**Mycolicibacterium smegmatis metE (5-methyltetrahydropteroyltriglutamate-- homocysteine S-methyltransferase)**

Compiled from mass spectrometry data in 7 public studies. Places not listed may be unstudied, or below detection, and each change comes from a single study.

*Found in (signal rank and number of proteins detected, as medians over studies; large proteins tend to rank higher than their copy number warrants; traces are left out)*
cultured cells [rank 870 of 3200 (6 studies, 160 to 2200)]

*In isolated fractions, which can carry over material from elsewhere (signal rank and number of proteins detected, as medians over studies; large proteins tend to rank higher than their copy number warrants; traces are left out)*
cultured cells, soluble fraction [rank 120 of 1600 (1 study)]

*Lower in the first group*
heat shock 45 °C for 3 h vs 37 °C, wild type, in Mycolicibacterium smegmatis MC2 155 cultures grown in 7H9 medium: 2.4x (n=3)